Drosophila melanogaster AOX1 – Aldehyde oxidase 1 [Q9VF53]

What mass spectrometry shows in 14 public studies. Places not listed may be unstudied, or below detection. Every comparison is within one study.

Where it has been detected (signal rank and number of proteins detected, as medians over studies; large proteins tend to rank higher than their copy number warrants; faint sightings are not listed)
* midgut [rank 110 of 1400 (3 studies, 67 to 210)]
* testis [rank 290 of 5700 (1 study)]
* whole body [rank 690 of 4300 (2 studies, 640 to 740)]
* head [rank 830 of 5300 (3 studies, 690 to 1500)]
* larva [rank 1100 of 5100 (2 studies, 920 to 1300)]
* S2R+ cells [rank 1300 of 4200 (1 study)]
* embryo [rank 940 of 1600 (1 study)]
* prepupa [rank 2200 of 6900 (1 study)]

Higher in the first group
* fat body of third instar Drosophila melanogaster larvae; POLγ exonuclease-deficient mtDNA mutator vs tamas wild-type control: 2.3x (n=4)
* whole Drosophila melanogaster flies; Acetobacter recolonization vs germ-free: 1.6x (n=3)
* wing imaginal discs of third-instar larvae of Drosophila melanogaster; RpS3 heterozygous mutant vs wild type: 17x (n=3)

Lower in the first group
* wing imaginal discs of third-instar larvae of Drosophila melanogaster; additional heterozygous Xrp1 M2-73 mutation vs RpS3 heterozygous mutant alone: 11x (n=3)

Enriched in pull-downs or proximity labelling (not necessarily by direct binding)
* NeutrAvidin pull-downs of biotinylated proteins from fat body of Drosophila melanogaster larvae 0 h after wing imaginal disc ablation; cytosolic V5-TurboID vs lacZ without TurboID: 21x (n=3)
* NeutrAvidin pull-downs of biotinylated proteins from fat body of non-ablated Drosophila melanogaster larvae, sampled at the 0 h time point; cytosolic V5-TurboID vs lacZ without TurboID: quantified only in cytosolic V5-TurboID (n=3)